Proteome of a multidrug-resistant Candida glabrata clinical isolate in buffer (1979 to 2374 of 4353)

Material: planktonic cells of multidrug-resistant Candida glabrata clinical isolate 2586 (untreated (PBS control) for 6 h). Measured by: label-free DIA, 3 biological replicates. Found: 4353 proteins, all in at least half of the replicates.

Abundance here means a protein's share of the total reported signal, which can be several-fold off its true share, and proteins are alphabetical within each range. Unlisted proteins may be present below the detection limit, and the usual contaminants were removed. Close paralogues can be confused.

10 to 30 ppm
• AIM3-2 (Altered inheritance of mitochondria protein 3-2)
• APL2 (AP complex subunit beta)
• ART10 (Arrestin-related trafficking adapter 10)
• ATG20 (Autophagy-related protein 20)
• ATG33 (Autophagy-related protein 33)
• BPL1 (BPL/LPL catalytic domain-containing protein)
• BRE2 (SPRY domain-containing protein)
• CAF17 (Iron-sulfur cluster assembly factor IBA57 homolog, mitochondrial)
• CAGL0A00473g (PUM-HD domain-containing protein)
• CAGL0A00825g (Chromatin structure-remodeling complex subunit SFH1)
• CAGL0A01914g (Transcription-associated protein 1)
• CAGL0A01980g (Translation initiation factor IF-2, mitochondrial)
• CAGL0A02695g (Transcription factor tau 91 kDa subunit)
• CAGL0A02728g (26S proteasome complex subunit SEM1)
• CAGL0A02838g (FHA domain-containing protein)
• CAGL0A02992g (Mitochondrial chaperone BCS1)
• CAGL0A03014g (NADPH:adrenodoxin oxidoreductase, mitochondrial)
• CAGL0A03146g (Uncharacterized protein)
• CAGL0A03564g (RIC1 C-terminal alpha solenoid region domain-containing protein)
• CAGL0A04279g (Uncharacterized protein)
• CAGL0A04323g (peptidyl-tRNA hydrolase)
• CAGL0B00748g (Glucose-induced degradation protein 7)
• CAGL0B01331g (mRNA-decapping enzyme subunit 1)
• CAGL0B01463g (Ribosomal RNA-processing protein 40)
• CAGL0B01639g (Reduced growth phenotype protein 1)
• CAGL0B02365g (RRM domain-containing protein)
• CAGL0B03113g (F-box protein YLR352W)
• CAGL0B03245g (Translocon Sec61/SecY plug domain-containing protein)
• CAGL0B03553g (DNA polymerase V)
• CAGL0B03597g (Phosphoacetylglucosamine mutase)
• CAGL0B03817g (MEMO1 family protein)
• CAGL0B04147g (non-specific serine/threonine protein kinase)
• CAGL0B04697g (Protein RER1)
• CAGL0C00385g (ISWI one complex protein 2)
• CAGL0C00517g (Protein arginine N-methyltransferase)
• CAGL0C01331g (protein-histidine N-methyltransferase)
• CAGL0C01441g (Uncharacterized protein)
• CAGL0C01639g (Essential nuclear protein 1)
• CAGL0C01903g (Anaphase-promoting complex subunit CDC27)
• CAGL0C01991g (Uncharacterized protein)
• CAGL0C02563g (Antiviral helicase SKI2)
• CAGL0C02585g (ATPase family gene 2 protein)
• CAGL0C02893g (non-specific serine/threonine protein kinase)
• CAGL0C02959g (V-type proton ATPase subunit a)
• CAGL0C02981g (O-acyltransferase)
• CAGL0C03025g (Uncharacterized protein)
• CAGL0C03069g (CDP-diacylglycerol--serine O-phosphatidyltransferase)
• CAGL0C03465g (Uncharacterized protein)
• CAGL0C04697g (Manganese/iron superoxide dismutase C-terminal domain-containing protein)
• CAGL0C05049g (PH domain-containing protein)
• CAGL0D00594g (Transcriptional regulatory protein RXT3)
• CAGL0D00704g (Endoplasmic reticulum transmembrane protein)
• CAGL0D00990g (Serine aminopeptidase S33 domain-containing protein)
• CAGL0D01276g (Membrane anchor Opy2 N-terminal domain-containing protein)
• CAGL0D01606g (Carrier protein YMC1, mitochondrial)
• CAGL0D01738g (AAA+ ATPase domain-containing protein)
• CAGL0D01914g (t-SNARE coiled-coil homology domain-containing protein)
• CAGL0D01980g (AB hydrolase-1 domain-containing protein)
• CAGL0D02002g ([RNA-polymerase]-subunit kinase)
• CAGL0D02150g (Small nuclear ribonucleoprotein G)
• CAGL0D02398g (Acyl-protein thioesterase 1)
• CAGL0D02970g (FHA domain-containing protein)
• CAGL0D03168g (Adenylate cyclase)
• CAGL0D03696g (MoaB/Mog domain-containing protein)
• CAGL0D03916g (Protein interacting with Hsp90 1)
• CAGL0D04004g (Pyridoxamine 5'-phosphate oxidase Alr4036 family FMN-binding domain-containing protein)
• CAGL0D04950g (Lysophosphatidic acid:oleoyl-CoA acyltransferase 1)
• CAGL0D05588g (Sof1-like protein domain-containing protein)
• CAGL0D05852g (FAS1 domain-containing protein)
• CAGL0D06336g (tRNA wybutosine-synthesizing protein 3)
• CAGL0E00539g (Monopolin complex subunit CSM1)
• CAGL0E01001g (Protein transport protein SEC1)
• CAGL0E01903g (tRNA:m(4)X modification enzyme TRM13)
• CAGL0E04312g (Transcription factor STP1)
• CAGL0E04510g (DDHD domain-containing protein)
• CAGL0E04884g (C2H2-type domain-containing protein)
• CAGL0E05676g (S-adenosyl-L-methionine-dependent tRNA 4-demethylwyosine synthase)
• CAGL0E05874g (Bms1-type G domain-containing protein)
• CAGL0E06336g (Signal recognition particle receptor subunit beta)
• CAGL0E06556g (Endonuclease/exonuclease/phosphatase domain-containing protein)
• CAGL0F00737g (LDB19 N-terminal domain-containing protein)
• CAGL0F01903g (Ino eighty subunit 3)
• CAGL0F02013g (WW domain-containing protein)
• CAGL0F02079g (Structural maintenance of chromosomes protein)
• CAGL0F03025g (Zn(2)-C6 fungal-type domain-containing protein)
• CAGL0F03223g (Serine/threonine-protein phosphatase)
• CAGL0F04829g (SH3 domain-containing protein)
• CAGL0F04939g (DNA replication licensing factor MCM5)
• CAGL0F05027g (Prokaryotic-type class I peptide chain release factors domain-containing protein)
• CAGL0F05225g (Pre-mRNA-splicing factor SPP381)
• CAGL0F05489g (FHA domain-containing protein)
• CAGL0F06721g (Signal peptidase complex catalytic subunit SEC11)
• CAGL0F06765g (Inner membrane assembly complex subunit 22)
• CAGL0F07447g (Uncharacterized protein)
• CAGL0F07513g (Uncharacterized protein)
• CAGL0F07953g (Uncharacterized protein)
• CAGL0F07975g (Uncharacterized protein)
• CAGL0F08063g (ENTH domain-containing protein)
• CAGL0G00418g (Transcription initiation factor TFIID subunit 1)
• CAGL0G01298g (Conserved oligomeric Golgi complex subunit 5)
• CAGL0G01606g (Alanyl-transfer RNA synthetases family profile domain-containing protein)
• CAGL0G01782g (Pre-rRNA-processing protein FHL1)
• CAGL0G02167g (ribonuclease Z)
• CAGL0G02695g (ATP synthase assembly factor FMC1, mitochondrial)
• CAGL0G02827g (PH domain-containing protein)
• CAGL0G03003g (U3 small nucleolar RNA-associated protein 22)
• CAGL0G03729g (Nuclear division defective protein 1)
• CAGL0G04059g (General transcription and DNA repair factor IIH)
• CAGL0G04389g (GATA-type domain-containing protein)
• CAGL0G04807g (t-SNARE coiled-coil homology domain-containing protein)
• CAGL0G04983g (Uncharacterized protein)
• CAGL0G05071g (serine C-palmitoyltransferase)
• CAGL0G06006g (Uncharacterized protein)
• CAGL0G06248g (Protein MAK16)
• CAGL0G06358g (V-SNARE coiled-coil homology domain-containing protein)
• CAGL0G06974g (DNA-directed RNA polymerase III subunit RPC9)
• CAGL0G08228g (Cytidine deaminase)
• CAGL0G08866g (Uncharacterized protein)
• CAGL0G09515g (glucan 1,3-beta-glucosidase)
• CAGL0G09735g (Proline-rich protein LAS17)
• CAGL0G09845g (Uncharacterized protein)
• CAGL0G09889g (THIF-type NAD/FAD binding fold domain-containing protein)
• CAGL0H00264g (NAP1-binding protein)
• CAGL0H01265g (Signal recognition particle receptor subunit alpha homolog)
• CAGL0H01441g (PUA domain-containing protein)
• CAGL0H01595g (RNA polymerase II-associated protein RBA50)
• CAGL0H01837g (non-specific serine/threonine protein kinase)
• CAGL0H02167g (Sorting assembly machinery 35 kDa subunit)
• CAGL0H02189g (Protein TMA23)
• CAGL0H03003g (Vacuolar protein sorting-associated protein 45)
• CAGL0H04037g (CBM21 domain-containing protein)
• CAGL0H04235g (tRNA-dihydrouridine(16/17) synthase)
• CAGL0H04543g (MSP domain-containing protein)
• CAGL0H05005g (CRAL-TRIO domain-containing protein)
• CAGL0H05533g (TATA-binding protein-associated factor mot1)
• CAGL0H05863g (Elongator complex protein 4)
• CAGL0H05907g (Aminoacyl-transfer RNA synthetases class-II family profile domain-containing protein)
• CAGL0H06259g (non-specific serine/threonine protein kinase)
• CAGL0H07425g (Cns1/TTC4 wheel domain-containing protein)
• CAGL0H07777g (Importin N-terminal domain-containing protein)
• CAGL0H07821g (Importin N-terminal domain-containing protein)
• CAGL0H07909g (Exocyst complex component SEC15)
• CAGL0H08305g (Broad-range acid phosphatase DET1)
• CAGL0H08481g (Transcriptional regulatory protein RXT2 N-terminal domain-containing protein)
• CAGL0H08503g (Survival protein SurE-like phosphatase/nucleotidase domain-containing protein)
• CAGL0H08525g (Mitochondrial import inner membrane translocase subunit)
• CAGL0H08602g (Phenylalanine--tRNA ligase, mitochondrial)
• CAGL0H09020g (Imitation switch two complex protein 1)
• CAGL0H09504g (Protoporphyrinogen oxidase)
• CAGL0H10098g (PRP1 splicing factor N-terminal domain-containing protein)
• CAGL0I00704g (Ribophorin II C-terminal domain-containing protein)
• CAGL0I01232g (GOLD domain-containing protein)
• CAGL0I01342g (low-specificity L-threonine aldolase)
• CAGL0I01386g (NAD(+) kinase)
• CAGL0I03388g (NOT2/NOT3/NOT5 C-terminal domain-containing protein)
• CAGL0I04114g (Vacuolar import and degradation protein 30)
• CAGL0I04466g (SH3 domain-containing protein)
• CAGL0I04554g (Glutaredoxin domain-containing protein)
• CAGL0I04598g (Mitochondrial chaperone TCM62)
• CAGL0I05434g (Transcription initiation factor IIA subunit 2)
• CAGL0I05566g (Mitochondrial import inner membrane translocase subunit TIM23)
• CAGL0I05786g (Phospholipid:diacylglycerol acyltransferase)
• CAGL0I05918g (Mitochondrial import inner membrane translocase subunit TIM17)
• CAGL0I06072g (Vacuolar protein sorting-associated protein 35)
• CAGL0I06875g (RNA polymerase II subunit B1 CTD phosphatase RPAP2 homolog)
• CAGL0I07183g (HSF-type DNA-binding domain-containing protein)
• CAGL0I07205g (UBA domain-containing protein)
• CAGL0I07249g (Rho-GAP domain-containing protein)
• CAGL0I07271g (Vacuolar protein sorting-associated protein 17)
• CAGL0I07865g (Phosphate metabolism protein 7)
• CAGL0J00275g (Exosome complex component RRP45)
• CAGL0J00385g (Serine hydrolase domain-containing protein)
• CAGL0J00803g (MAP-homologous protein 1)
• CAGL0J01067g (Geranylgeranyl transferase type-2 subunit alpha)
• CAGL0J01265g (U3 small nucleolar RNA-associated protein 15 C-terminal domain-containing protein)
• CAGL0J03476g (Ribosome assembly protein 4)
• CAGL0J04664g (Acyl carrier protein)
• CAGL0J05852g (Oxidoreductase)
• CAGL0J06512g (CAF1B/HIR1 beta-propeller domain-containing protein)
• CAGL0J06996g (GTPase-activating protein BEM3)
• CAGL0J08228g (GDP/GTP exchange factor Sec2 N-terminal domain-containing protein)
• CAGL0J08316g (AB hydrolase-1 domain-containing protein)
• CAGL0J08459g (PSP1 C-terminal domain-containing protein)
• CAGL0J09108g (RING-type E3 ubiquitin transferase)
• CAGL0J10758g (Glutamine-dependent NAD(+) synthetase)
• CAGL0J10780g (PH domain-containing protein)
• CAGL0J10890g (Brix domain-containing protein)
• CAGL0J11066g (Nucleolar complex-associated protein 3)
• CAGL0J11330g (Large ribosomal subunit protein uL11m)
• CAGL0K00275g (Protein DOA1)
• CAGL0K00781g (OBG-type G domain-containing protein)
• CAGL0K01287g (Sm domain-containing protein)
• CAGL0K02035g (Magnesium-dependent phosphatase)
• CAGL0K02893g (Cytochrome b-c1 complex subunit 10)
• CAGL0K03245g (Mmc1 C-terminal domain-containing protein)
• CAGL0K03597g (Mitochondrial inner membrane i-AAA protease supercomplex subunit MGR3)
• CAGL0K03971g (AAA+ ATPase domain-containing protein)
• CAGL0K05423g (Type 2A phosphatase activator TIP41)
• CAGL0K05511g (Tr-type G domain-containing protein)
• CAGL0K05709g (non-specific serine/threonine protein kinase)
• CAGL0K05753g (Amino acid permease/ SLC12A domain-containing protein)
• CAGL0K05775g (Succinate dehydrogenase assembly factor 3, mitochondrial)
• CAGL0K06303g (HECT-type E3 ubiquitin transferase)
• CAGL0K06721g (Uncharacterized protein)
• CAGL0K07898g (Uncharacterized protein)
• CAGL0K08030g (SMP-LTD domain-containing protein)
• CAGL0K08074g (Pre-mRNA-splicing factor RDS3)
• CAGL0K08426g (GOLD domain-containing protein)
• CAGL0K09020g (N-acetyltransferase domain-containing protein)
• CAGL0K09746g (Uncharacterized protein)
• CAGL0K09812g (RRM domain-containing protein)
• CAGL0K10010g (Ribosomal RNA-processing protein 8)
• CAGL0K10120g (Protein PET100, mitochondrial)
• CAGL0K10252g (Ubiquitin carboxyl-terminal hydrolase 2)
• CAGL0K10296g (SGNH hydrolase-type esterase domain-containing protein)
• CAGL0K10582g (WHIM1 domain-containing protein)
• CAGL0K11066g (Acetyltransferase)
• CAGL0K11341g (Cytochrome c oxidase assembly protein COX20, mitochondrial)
• CAGL0K11770g (DNA-binding protein REB1)
• CAGL0K12188g (Anaphase-promoting complex subunit 4-like WD40 domain-containing protein)
• CAGL0K12232g (Chorismate mutase)
• CAGL0L01221g (Fibronectin type-III domain-containing protein)
• CAGL0L01243g (Guanosine-diphosphatase)
• CAGL0L01881g (Membrane protein PTM1)
• CAGL0L02057g (HTH TFE/IIEalpha-type domain-containing protein)
• CAGL0L02123g (SWI/SNF chromatin-remodeling complex subunit SNF5)
• CAGL0L02189g (Bromo domain-containing protein)
• CAGL0L02277g (Poly(A) polymerase)
• CAGL0L02431g (Thioredoxin domain-containing protein)
• CAGL0L02541g (Uncharacterized protein)
• CAGL0L03586g (SIT4-associating protein SAP190)
• CAGL0L03916g (C2H2-type domain-containing protein)
• CAGL0L03960g (RING-type E3 ubiquitin transferase)
• CAGL0L04642g (Lysophospholipid acyltransferase)
• CAGL0L05302g (Flavoprotein domain-containing protein)
• CAGL0L05368g (Pre-mRNA-processing protein PRP40)
• CAGL0L05632g (mitogen-activated protein kinase kinase)
• CAGL0L07106g (Protein farnesyltransferase subunit beta)
• CAGL0L07216g (Dolichyl-phosphate-mannose--protein mannosyltransferase)
• CAGL0L07348g (DNA polymerase)
• CAGL0L07700g (DNA polymerase)
• CAGL0L07898g (Carbohydrate kinase PfkB domain-containing protein)
• CAGL0L08206g (Ribosomal RNA-processing protein 43)
• CAGL0L08250g (DNA 3'-5' helicase)
• CAGL0L08822g (Ribosome quality control complex subunit 2)
• CAGL0L10692g (DNA repair protein RAD14)
• CAGL0L11418g (Conserved oligomeric Golgi complex subunit 8)
• CAGL0L11660g (DNA-directed RNA polymerase subunit)
• CAGL0L11704g (Protein SPT2)
• CAGL0L11814g (Phospholipid-transporting ATPase)
• CAGL0L11946g (U5 small nuclear ribonucleoprotein 200 kDa helicase)
• CAGL0L12012g (Methyltransferase domain-containing protein)
• CAGL0L12848g (Striatin N-terminal domain-containing protein)
• CAGL0L13134g (VASt domain-containing protein)
• CAGL0M00242g (Nudix hydrolase domain-containing protein)
• CAGL0M00528g (alpha-1,2-Mannosidase)
• CAGL0M00990g (Helicase SEN1)
• CAGL0M01232g (Ribosome quality control complex subunit 1)
• CAGL0M01430g (Uncharacterized protein)
• CAGL0M01606g (Ubiquitin-activating enzyme E1-like)
• CAGL0M02893g (MHD domain-containing protein)
• CAGL0M02959g (RNA polymerase II subunit A C-terminal domain phosphatase)
• CAGL0M04741g (Thioredoxin domain-containing protein)
• CAGL0M04939g (Uncharacterized protein)
• CAGL0M05027g (Uncharacterized protein)
• CAGL0M05049g (Mannan endo-1,6-alpha-mannosidase)
• CAGL0M05687g (NAD(+) diphosphatase)
• CAGL0M05995g (Protein PET10)
• CAGL0M06699g (Transcriptional regulatory protein SDS3)
• CAGL0M07029g (mRNA decay factor PAT1 domain-containing protein)
• CAGL0M07227g (U3 small nucleolar RNA-associated protein 9)
• CAGL0M07271g (Monothiol glutaredoxin-5, mitochondrial)
• CAGL0M07425g (Type 2A phosphatase-associated protein 42)
• CAGL0M07854g (U6 snRNA-associated Sm-like protein LSm8)
• CAGL0M08668g (RING-type E3 ubiquitin transferase)
• CAGL0M09185g (ER membrane protein complex subunit 2)
• CAGL0M09339g (Mitochondrial intermembrane space cysteine motif-containing protein MIX23)
• CAGL0M09361g (Protein kinase C-like 1)
• CAGL0M09383g (Uncharacterized protein)
• CAGL0M09449g (Arrestin C-terminal-like domain-containing protein)
• CAGL0M10329g (Small ribosomal subunit protein bS6m)
• CAGL0M10681g (M-phase phosphoprotein 6)
• CAGL0M11220g (Double-strand break repair protein)
• CAGL0M11396g (non-specific serine/threonine protein kinase)
• CAGL0M11462g (AB hydrolase-1 domain-containing protein)
• CAGL0M11902g (SWIRM domain-containing protein)
• CAGL0M11946g (Endoplasmic reticulum-Golgi intermediate compartment protein)
• CBP4 (Assembly factor CBP4)
• CCA1 (CCA tRNA nucleotidyltransferase, mitochondrial)
• CCC1 (Protein CCC1)
• CDC21 (thymidylate synthase)
• CDC53 (Cullin family profile domain-containing protein)
• CFD1 (Cytosolic Fe-S cluster assembly factor CFD1)
• CFT1 (Protein CFT1)
• CHD1 (Chromo domain-containing protein 1)
• CKA1 (Casein kinase II subunit alpha)
• CKB1 (Casein kinase II subunit beta)
• CPD1 (2',3'-cyclic-nucleotide 3'-phosphodiesterase)
• CTS1 (chitinase)
• CUE1 (Coupling of ubiquitin conjugation to ER degradation protein 1)
• CWC21 (Pre-mRNA-splicing factor CWC21)
• CWC25 (Pre-mRNA-splicing factor CWC25)
• CWH43 (Protein CWH43)
• DIM1 (Dimethyladenosine transferase)
• DLD1 (D-lactate dehydrogenase (cytochrome))
• DOA4 (Ubiquitin carboxyl-terminal hydrolase 4)
• DOT1 (Histone-lysine N-methyltransferase, H3 lysine-79 specific)
• DPH4 (Diphthamide biosynthesis protein 4)
• DRS1 (ATP-dependent RNA helicase DRS1)
• EAF6 (Chromatin modification-related protein EAF6)
• EFM4 (Protein-lysine N-methyltransferase EFM4)
• ERG1 (Squalene monooxygenase)
• ERG2 (C-8 sterol isomerase)
• ERG8 (Phosphomevalonate kinase)
• EXO84 (Exocyst complex component EXO84)
• FIS1 (Mitochondrial fission 1 protein)
• FKS2 (1,3-beta-glucan synthase)
• FYV8 (Protein FYV8)
• GCN3 (Translation initiation factor eIF2B subunit alpha)
• GET1 (Golgi to ER traffic protein 1)
• GIP4 (GLC7-interacting protein 4)
• GLM6 (C2H2-type domain-containing protein)
• GLN3 (GATA-type domain-containing protein)
• GTF1 (Glutamyl-tRNA(Gln) amidotransferase subunit F, mitochondrial)
• HAP2 (Transcriptional activator HAP2)
• HAP5 (Core Histone H2A/H2B/H3 domain-containing protein)
• HAT1 (Histone acetyltransferase type B catalytic subunit)
• HIS6 (1-(5-phosphoribosyl)-5-[(5-phosphoribosylamino)methylideneamino] imidazole-4-carboxamide isomerase)
• HSE1 (Class E vacuolar protein-sorting machinery protein HSE1)
• HUB1 (Ubiquitin-like modifier HUB1)
• IMP4 (U3 small nucleolar ribonucleoprotein protein IMP4)
• IPI3 (Pre-rRNA-processing protein IPI3)
• ISW2 (ISWI chromatin-remodeling complex ATPase ISW2)
• KEX1 (Pheromone-processing carboxypeptidase KEX1)
• LAF1 (WD repeat-containing protein)
• LEA1 (U2 small nuclear ribonucleoprotein A')
• LSM6 (U6 snRNA-associated Sm-like protein LSm6)
• MAF1 (Repressor of RNA polymerase III transcription MAF1)
• MCX1 (Uncharacterized protein)
• MID1 (Stretch-activated cation channel MID1)
• NEP1 (Ribosomal RNA small subunit methyltransferase NEP1)
• NMA111 (Pro-apoptotic serine protease NMA111)
• NMT1 (Glycylpeptide N-tetradecanoyltransferase)
• NOP14 (Probable nucleolar complex protein 14)
• NOP9 (Nucleolar protein 9)
• NST1 (Stress response protein NST1)
• NTH2 (Trehalase)
• NUT2 (Mediator of RNA polymerase II transcription subunit 10)
• OCA1 (Putative tyrosine-protein phosphatase OCA1)
• OPI3 (Phosphatidyl-N-methylethanolamine N-methyltransferase)
• PET117 (Protein PET117, mitochondrial)
• PEX21B (PEX18/PEX21 C-terminal domain-containing protein)
• PHM3 (Vacuolar transporter chaperone complex subunit 4)
• PHO4 (BHLH domain-containing protein)
• PHO86 (Inorganic phosphate transporter PHO86)
• PMU1 (Phosphomutase PMU1)
• PSE1 (TOG domain-containing protein)
• PTK2 (Serine/threonine-protein kinase PTK2)
• RAD52 (DNA repair and recombination protein RAD52)
• RAI1 (Decapping nuclease RAI1)
• REH1 (C2H2-type domain-containing protein)
• RIB2 (tRNA pseudouridine(32) synthase)
• RIF1 (Telomere-associated protein Rif1 N-terminal domain-containing protein)
• RRD1 (Serine/threonine-protein phosphatase 2A activator 1)
• RRP3 (ATP-dependent rRNA helicase RRP3)
• RTG2 (Uncharacterized protein)
• RTG3 (BHLH domain-containing protein)
• SAC7 (Rho-GAP domain-containing protein)
• SDA1 (Protein SDA1)
• SEC62 (Translocation protein SEC62)
• SED4 (Putative guanine nucleotide-exchange factor SED4)
• SEY1 (Protein SEY1)
• SHE3 (SWI5-dependent HO expression protein 3)
• SPC19 (DASH complex subunit SPC19)
• SPC25 (Probable kinetochore protein SPC25)
• SPC42 (Spindle pole body component SPC42)
• SPT20 (Spt20-like SEP domain-containing protein)
• SPT7 (SAGA complex subunit Spt7)
• SQS1 (Protein SQS1)
• SRB4 (Mediator of RNA polymerase II transcription subunit 17)
• SRO7 (Lethal giant larvae (Lgl)-like C-terminal domain-containing protein)
• SRP40 (Srp40 C-terminal domain-containing protein)
• STE50 (Protein STE50)
• SWC5 (SWR1-complex protein 5)
• TAF4 (Transcription initiation factor TFIID subunit 4)
• TBF1 (Uncharacterized protein)
• TDA11 (Topoisomerase I damage affected protein 11)
• TIM21 (Mitochondrial import inner membrane translocase subunit TIM21)
• TRM5 (tRNA (guanine(37)-N1)-methyltransferase)
• TRM6 (tRNA (adenine(58)-N(1))-methyltransferase non-catalytic subunit TRM6)
• TSR3 (18S rRNA aminocarboxypropyltransferase)
• UBA4 (Adenylyltransferase and sulfurtransferase UBA4)
• UPC2A (Zn(2)-C6 fungal-type domain-containing protein)
• YAP3 (BZIP domain-containing protein)
• YBT1 (Pleiotropic ABC efflux transporter of multiple drugs YBT1)
• YCF1 (Metal resistance protein YCF1)